Title: Proteins in whole-cell lysate of human SW620 colorectal cancer cells (1 to 262 of 1576)

SW620 is a human colorectal adenocarcinoma line established from a lymph-node metastasis of the same patient who gave the primary-tumour line SW480. This lysate is the cellular reference for extracellular vesicles released by these cells into culture medium.

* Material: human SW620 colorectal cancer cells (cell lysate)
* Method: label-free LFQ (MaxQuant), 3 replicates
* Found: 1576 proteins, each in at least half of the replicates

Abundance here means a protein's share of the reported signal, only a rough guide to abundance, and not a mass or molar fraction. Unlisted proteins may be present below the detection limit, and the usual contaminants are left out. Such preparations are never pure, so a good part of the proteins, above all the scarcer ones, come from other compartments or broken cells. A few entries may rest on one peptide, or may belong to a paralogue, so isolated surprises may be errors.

ACTG1 [P63261]: 4.5%, annotated in: cytoplasm and cytoskeleton; H4C1 [P62805]: 2.4%, annotated in: nucleus and chromosome; GAPDH [P04406]: 2.3%, annotated in: cytoplasm and cytosol; HSP90AA1 [P07900]: 2.2%, annotated in: nucleus and cytoplasm; EEF1A1 [P68104]: 2%, annotated in: cytoplasm and nucleus; H3C1 [P68431]: 2%, annotated in: nucleus and chromosome; H2BC12L [P57053]: 1.9%, annotated in: nucleus and chromosome; TUBA1B [P68363]: 1.9%, annotated in: cytoplasm and cytoskeleton; HSPA8 [P11142]: 1.6%, annotated in: cytoplasm and melanosome; H2AC20 [Q16777]: 1.5%, annotated in: nucleus and chromosome; TUBB4B [P68371]: 1.3%, annotated in: cytoplasm and cytoskeleton; PKM [P14618]: 1.3%, annotated in: cytoplasm and nucleus; ENO1 [P06733]: 1.3%, annotated in: cytoplasm and cell membrane; KRT18 [P05783]: 1.3%, annotated in: nucleus and cytoplasm; HSP90AB1 [P08238]: 1.2%, annotated in: cytoplasm and melanosome; HSPD1 [P10809]: 1%, annotated in: mitochondrion; PPIA [P62937]: 1%, annotated in: cytoplasm and secreted; KRT19 [P08727]: 0.92%; LDHA [P00338]: 0.88%, annotated in: cytoplasm; MYH9 [P35579]: 0.76%, annotated in: cytoplasm and cytoskeleton; CFL1 [P23528]: 0.72%, annotated in: nucleus and cytoplasm; ACTN4 [O43707]: 0.7%, annotated in: nucleus and cytoplasm.
PFN1 [P07737]: 0.69%, annotated in: cytoplasm and cytoskeleton; HNRNPA2B1 [P22626]: 0.67%, annotated in: nucleus and nucleoplasm; RPS27A [P62979]: 0.67%, annotated in: cytoplasm and nucleus; YWHAE [P62258]: 0.65%, annotated in: nucleus and cytoplasm; TPI1 [P60174]: 0.65%, annotated in: cytoplasm; EEF2 [P13639]: 0.62%, annotated in: cytoplasm and nucleus; GSTP1 [P09211]: 0.6%, annotated in: cytoplasm and mitochondrion; HNRNPA1 [F8W6I7]: 0.59%; LDHB [P07195]: 0.58%, annotated in: cytoplasm and mitochondrion; NCL [P19338]: 0.58%, annotated in: nucleus and nucleolus; NPM1 [P06748]: 0.56%, annotated in: nucleus and nucleolus; ANXA2 [P07355]: 0.54%, annotated in: secreted and extracellular space; H1-2 [P16403]: 0.52%, annotated in: nucleus and chromosome; PGK1 [P00558]: 0.5%, annotated in: cytoplasm and cytosol; PRDX1 [Q06830]: 0.47%, annotated in: cytoplasm and melanosome; HNRNPK [P61978]: 0.45%, annotated in: cytoplasm and nucleus; FASN [P49327]: 0.42%, annotated in: cytoplasm and melanosome; FLNA [Q60FE5]: 0.41%; EIF4A1 [P60842]: 0.4%, annotated in: cytoplasm and perinuclear region; HNRNPU [Q00839]: 0.38%, annotated in: nucleus and chromosome; SLC25A6 [P12236]: 0.38%, annotated in: mitochondrion and membrane; UBA1 [P22314]: 0.38%, annotated in: cytoplasm and mitochondrion.
VIM [P08670]: 0.36%, annotated in: cytoplasm and cytoskeleton; MSN [P26038]: 0.36%, annotated in: cell membrane and cytoplasm; RAN [B5MDF5]: 0.36%; NME1-NME2 [Q32Q12]: 0.35%; CSE1L [P55060]: 0.34%, annotated in: cytoplasm and nucleus; TUBB [Q5JP53]: 0.33%; ALDOA [P04075]: 0.33%, annotated in: cytoplasm and myofibril; HSPA5 [P11021]: 0.33%, annotated in: endoplasmic reticulum and melanosome; HNRNPC [G3V4W0]: 0.32%; MDH2 [P40926]: 0.32%, annotated in: mitochondrion; RACK1 [P63244]: 0.32%, annotated in: cell membrane and cytoplasm; RPS3 [P23396]: 0.31%, annotated in: cytoplasm and nucleus; EEF1G [P26641]: 0.29%; XRCC5 [P13010]: 0.29%, annotated in: nucleus and nucleolus; H1-5 [P16401]: 0.29%, annotated in: nucleus and chromosome; YWHAZ [P63104]: 0.29%, annotated in: cytoplasm and melanosome; CCT2 [P78371]: 0.29%, annotated in: cytoplasm; RPS4X [P62701]: 0.28%, annotated in: cytoplasm and nucleus; RPL4 [P36578]: 0.28%, annotated in: cytoplasm; EIF5A [P63241]: 0.27%, annotated in: cytoplasm and nucleus; HSP90B1 [P14625]: 0.27%, annotated in: endoplasmic reticulum and sarcoplasmic reticulum lumen; PCNA [P12004]: 0.26%, annotated in: nucleus.
CLTC [Q00610]: 0.25%, annotated in: cytoplasmic vesicle membrane and membrane; HNRNPM [P52272]: 0.25%, annotated in: nucleus and nucleolus; PDIA3 [P30101]: 0.25%, annotated in: endoplasmic reticulum and melanosome; HSPA9 [P38646]: 0.24%, annotated in: mitochondrion and nucleus; CLIC1 [O00299]: 0.24%, annotated in: nucleus and cytoplasm; DDX5 [J3KTA4]: 0.24%; ATP5F1B [P06576]: 0.24%, annotated in: mitochondrion; CCT3 [P49368]: 0.23%, annotated in: cytoplasm; ACTN1 [P12814]: 0.23%, annotated in: cytoplasm and cytoskeleton; HNRNPH1 [G8JLB6]: 0.23%; XRCC6 [P12956]: 0.23%, annotated in: nucleus and chromosome; DHX9 [Q08211]: 0.22%, annotated in: nucleus and nucleoplasm; PTBP1 [P26599]: 0.22%, annotated in: nucleus; PGAM1 [P18669]: 0.22%; ARHGDIA [P52565]: 0.22%, annotated in: cytoplasm; RPL7A [P62424]: 0.22%, annotated in: cytoplasm; HMGB1 [P09429]: 0.22%, annotated in: nucleus and chromosome; GPI [P06744]: 0.22%, annotated in: cytoplasm and secreted; GANAB [Q14697]: 0.22%, annotated in: endoplasmic reticulum and Golgi; RPL7 [P18124]: 0.21%, annotated in: cytoplasm; ATP5F1A [P25705]: 0.21%, annotated in: mitochondrion and cell membrane; AHCY [P23526]: 0.2%, annotated in: cytoplasm and melanosome.
RPS9 [P46781]: 0.2%, annotated in: cytoplasm and nucleus; P4HB [P07237]: 0.2%, annotated in: endoplasmic reticulum and melanosome; CCT8 [P50990]: 0.2%, annotated in: cytoplasm and cytoskeleton; RPS3A [P61247]: 0.2%, annotated in: cytoplasm and nucleus; CCT7 [Q99832]: 0.2%, annotated in: cytoplasm; RPS8 [P62241]: 0.19%, annotated in: cytoplasm and membrane; PHB1 [P35232]: 0.19%, annotated in: mitochondrion and nucleus; GOT2 [P00505]: 0.19%, annotated in: mitochondrion and cell membrane; PCBP2 [Q15366]: 0.19%, annotated in: nucleus and cytoplasm; DYNC1H1 [Q14204]: 0.19%, annotated in: cytoplasm and cytoskeleton; LMNA [P02545]: 0.19%, annotated in: nucleus and nucleoplasm; PABPC1 [P11940]: 0.19%, annotated in: cytoplasm and stress granule; LCP1 [P13796]: 0.19%, annotated in: cytoplasm and cytoskeleton; SLC25A5 [P05141]: 0.18%, annotated in: mitochondrion and membrane; RPS16 [P62249]: 0.18%, annotated in: cytoplasm and nucleus; HSPB1 [P04792]: 0.18%, annotated in: cytoplasm and nucleus; PA2G4 [Q9UQ80]: 0.18%, annotated in: cytoplasm and nucleus; TCP1 [P17987]: 0.18%, annotated in: cytoplasm and cytosol; PLEC [Q15149]: 0.18%, annotated in: cytoplasm and cytoskeleton; CCT6A [P40227]: 0.18%, annotated in: cytoplasm; CCT5 [P48643]: 0.17%, annotated in: cytoplasm and cytoskeleton; RPL6 [Q02878]: 0.17%, annotated in: cytoplasm and cytosol.
VDAC1 [P21796]: 0.17%, annotated in: mitochondrion and cell membrane; DDX21 [Q9NR30]: 0.17%, annotated in: nucleus and nucleolus; C1QBP [Q07021]: 0.17%, annotated in: mitochondrion and nucleus; RPS7 [P62081]: 0.17%, annotated in: cytoplasm and cytoskeleton; NONO [Q15233]: 0.17%, annotated in: nucleus and nucleolus; CCT4 [P50991]: 0.17%, annotated in: cytoplasm and melanosome; EZR [P15311]: 0.17%, annotated in: apical cell membrane and cell projection; HNRNPL [P14866]: 0.17%, annotated in: nucleus and nucleoplasm; RPLP0 [P05388]: 0.16%, annotated in: nucleus and cytoplasm; SYNCRIP [O60506]: 0.16%, annotated in: cytoplasm and microsome; PPIB [P23284]: 0.16%, annotated in: virion and endoplasmic reticulum; RPS13 [P62277]: 0.16%, annotated in: cytoplasm and nucleus; RPS2 [P15880]: 0.16%, annotated in: cytoplasm and nucleus; TRIM28 [Q13263]: 0.15%, annotated in: nucleus; SHMT2 [P34897]: 0.15%, annotated in: mitochondrion and cytoplasm; PDIA4 [P13667]: 0.15%, annotated in: endoplasmic reticulum and melanosome; RPSA [C9J9K3]: 0.15%; H2BC21 [Q16778]: 0.15%, annotated in: nucleus and chromosome; SET [Q01105]: 0.15%, annotated in: cytoplasm and cytosol; PHB2 [J3KPX7]: 0.15%; RPS11 [P62280]: 0.15%, annotated in: cytoplasm and nucleus; PAICS [P22234]: 0.15%.
STIP1 [P31948]: 0.15%, annotated in: cytoplasm and nucleus; LRPPRC [P42704]: 0.14%, annotated in: mitochondrion and nucleus; ILF2 [B4DY09]: 0.14%; RPS18 [P62269]: 0.14%, annotated in: cytoplasm; CALR [P27797]: 0.14%, annotated in: endoplasmic reticulum and cytoplasm; RPL5 [P46777]: 0.14%, annotated in: cytoplasm and nucleus; RPL18 [J3QQ67]: 0.14%; RPLP2 [P05387]: 0.14%; VCP [P55072]: 0.14%, annotated in: cytoplasm and cytosol; CTNNB1 [P35222]: 0.14%, annotated in: cytoplasm and nucleus; HSPE1 [P61604]: 0.14%, annotated in: mitochondrion; SFPQ [P23246]: 0.14%, annotated in: nucleus and cytoplasm; H3-7 [Q5TEC6]: 0.14%, annotated in: nucleus and chromosome; MATR3 [A0A0R4J2E8]: 0.14%; SPTAN1 [Q13813]: 0.13%, annotated in: cytoplasm and cytoskeleton; HNRNPD [Q14103]: 0.13%, annotated in: nucleus and cytoplasm; FKBP4 [Q02790]: 0.13%, annotated in: cytoplasm and cytosol; PARK7 [Q99497]: 0.13%, annotated in: cell membrane and cytoplasm; PPA1 [Q15181]: 0.13%, annotated in: cytoplasm; LGALS1 [P09382]: 0.13%, annotated in: secreted and extracellular space; RPL10A [P62906]: 0.13%, annotated in: cytoplasm; RPL8 [P62917]: 0.13%, annotated in: cytoplasm.
VIL1 [P09327]: 0.13%, annotated in: cytoplasm and cytoskeleton; HNRNPF [P52597]: 0.13%, annotated in: nucleus and nucleoplasm; IPO5 [O00410]: 0.13%, annotated in: cytoplasm and nucleus; GDI2 [P50395]: 0.12%, annotated in: cytoplasm and membrane; ATIC [P31939]: 0.12%, annotated in: cytoplasm and cytosol; PARP1 [P09874]: 0.12%, annotated in: chromosome and nucleus; CALM2 [H0Y7A7]: 0.12%; TKT [P29401]: 0.12%; RPL13A [P40429]: 0.12%, annotated in: cytoplasm; PRDX6 [P30041]: 0.12%, annotated in: cytoplasm and lysosome; KARS1 [Q15046]: 0.12%, annotated in: cytoplasm and cytosol; DDX39B [Q13838]: 0.12%, annotated in: nucleus and cytoplasm; RPL13 [P26373]: 0.12%, annotated in: cytoplasm; HSPA1B [P0DMV9]: 0.12%, annotated in: cytoplasm and cytoskeleton; IQGAP1 [P46940]: 0.12%, annotated in: cell membrane and nucleus; RPS5 [M0R0F0]: 0.11%; EEF1D [E9PK01]: 0.11%; SLC1A5 [Q15758]: 0.11%, annotated in: cell membrane and melanosome; RPS15A [P62244]: 0.11%, annotated in: cytoplasm and nucleus; RPL3 [P39023]: 0.11%, annotated in: nucleus and nucleolus; EEF1B2 [P24534]: 0.11%; HSPH1 [Q92598]: 0.11%, annotated in: cytoplasm.
ILF3 [Q12906]: 0.11%, annotated in: nucleus and nucleolus; VDAC2 [P45880]: 0.11%, annotated in: mitochondrion and membrane; CAD [F8VPD4]: 0.11%; WDR1 [O75083]: 0.11%, annotated in: cytoplasm and cytoskeleton; SRSF1 [J3KTL2]: 0.11%; TPM4 [P67936]: 0.11%, annotated in: cytoplasm and cytoskeleton; HNRNPA3 [P51991]: 0.1%, annotated in: nucleus; SF3B3 [Q15393]: 0.1%, annotated in: nucleus; TUFM [P49411]: 0.1%, annotated in: mitochondrion; RPL27 [P61353]: 0.099%, annotated in: cytoplasm and cytosol; ANXA3 [P12429]: 0.099%; RPL15 [P61313]: 0.098%, annotated in: cytoplasm; FLNB [O75369]: 0.097%, annotated in: cytoplasm and cell cortex; MTHFD1 [P11586]: 0.097%, annotated in: cytoplasm; PCBP1 [Q15365]: 0.097%, annotated in: nucleus and cytoplasm; DPYSL2 [Q16555]: 0.096%, annotated in: cytoplasm and cytosol; PRDX3 [P30048]: 0.096%, annotated in: mitochondrion and cytoplasm; RPS14 [P62263]: 0.096%, annotated in: cytoplasm and nucleus; PRKDC [P78527]: 0.096%, annotated in: nucleus and nucleolus; PRPF8 [Q6P2Q9]: 0.095%, annotated in: nucleus; CANX [P27824]: 0.094%, annotated in: endoplasmic reticulum and mitochondrion; FBL [P22087]: 0.094%, annotated in: nucleus and nucleolus.
RPS12 [P25398]: 0.093%, annotated in: cytoplasm and nucleus; AARS1 [P49588]: 0.093%, annotated in: cytoplasm and nucleus; RPL12 [P30050]: 0.092%, annotated in: cytoplasm; YWHAB [P31946]: 0.092%, annotated in: cytoplasm and melanosome; RPL23A [P62750]: 0.092%, annotated in: cytoplasm and nucleus; HNRNPR [O43390]: 0.091%, annotated in: nucleus and microsome; KPNB1 [Q14974]: 0.091%, annotated in: cytoplasm and nucleus; ARF4 [P18085]: 0.091%, annotated in: Golgi and membrane; YBX1 [P67809]: 0.089%, annotated in: cytoplasm and nucleus; HNRNPA0 [Q13151]: 0.088%, annotated in: nucleus; RPL10 [X1WI28]: 0.088%; RPS20 [P60866]: 0.088%, annotated in: cytoplasm; PPP1CA [P62136]: 0.087%, annotated in: cytoplasm and nucleus; TALDO1 [P37837]: 0.086%, annotated in: nucleus and cytoplasm; RPL9 [P32969]: 0.086%, annotated in: cytoplasm; RPS6 [P62753]: 0.085%, annotated in: cytoplasm and nucleus; SPTBN1 [Q01082]: 0.085%, annotated in: cytoplasm and cytoskeleton; CACYBP [Q9HB71]: 0.085%, annotated in: nucleus and cytoplasm; SLC3A2 [F5GZS6]: 0.085%; TPM3 [A0A087WWU8]: 0.084%; CS [B4DJV2]: 0.084%; CBX3 [Q13185]: 0.084%, annotated in: nucleus.
TARS1 [P26639]: 0.083%, annotated in: cytoplasm; NACA [F8VZJ2]: 0.082%; EIF3A [Q14152]: 0.082%, annotated in: cytoplasm; MYH10 [P35580]: 0.082%, annotated in: cell projection and lamellipodium; ATP1A1 [P05023]: 0.082%, annotated in: cell membrane and basolateral cell membrane; ANXA5 [P08758]: 0.082%; RPS25 [P62851]: 0.082%, annotated in: cytoplasm; TAGLN2 [P37802]: 0.081%; PRDX2 [P32119]: 0.081%, annotated in: cytoplasm; SRSF3 [P84103]: 0.081%, annotated in: nucleus and cytoplasm; RPS10-NUDT3 [S4R435]: 0.081%; HSP90AB2P [Q58FF8]: 0.08%, annotated in: cytoplasm; PEBP1 [P30086]: 0.08%, annotated in: cytoplasm; RPS23 [P62266]: 0.079%, annotated in: cytoplasm and cytosol; TXN [P10599]: 0.078%, annotated in: nucleus and cytoplasm; YWHAQ [P27348]: 0.078%, annotated in: cytoplasm; RANBP1 [P43487]: 0.078%; PLS3 [P13797]: 0.078%, annotated in: cytoplasm; RPS17 [P08708]: 0.078%, annotated in: cytoplasm and nucleus; RPS19 [P39019]: 0.077%, annotated in: cytoplasm and nucleus; RPL30 [E5RI99]: 0.076%; RPL23 [P62829]: 0.075%, annotated in: cytoplasm.
MYL6 [P60660]: 0.075%; TFRC [P02786]: 0.075%, annotated in: cell membrane and melanosome; RPL18A [Q02543]: 0.074%, annotated in: cytoplasm; ALYREF [Q86V81]: 0.074%, annotated in: nucleus and cytoplasm; SND1 [Q7KZF4]: 0.074%, annotated in: cytoplasm and nucleus; FSCN1 [Q16658]: 0.074%, annotated in: cytoplasm and cytosol; NQO1 [P15559]: 0.073%, annotated in: cytoplasm and cytosol; MACROH2A1 [O75367]: 0.073%, annotated in: nucleus and chromosome; PDCD6IP [Q8WUM4]: 0.072%, annotated in: cytoplasm and cytosol; RUVBL1 [Q9Y265]: 0.072%, annotated in: nucleus and nucleoplasm; RPL21 [P46778]: 0.072%, annotated in: cytoplasm and cytosol; YWHAG [P61981]: 0.071%, annotated in: cytoplasm and cytosol; SSB [P05455]: 0.071%, annotated in: nucleus; CAP1 [Q01518]: 0.071%, annotated in: cell membrane; HSPA4 [P34932]: 0.07%, annotated in: cytoplasm; IMPDH2 [P12268]: 0.069%, annotated in: cytoplasm and nucleus; RPL17 [A0A087WXM6]: 0.069%; CAPZA1 [P52907]: 0.069%, annotated in: cytoplasm and cytoskeleton; HSD17B10 [Q99714]: 0.069%, annotated in: mitochondrion; VCL [P18206]: 0.069%, annotated in: cell membrane and cell junction.

Cytoskeletal proteins, glycolytic enzymes, chaperones, core and linker histones, and RNA-binding hnRNPs lead the list, as expected for a whole cell. The epithelial keratins KRT18 and KRT19 are among the most abundant proteins.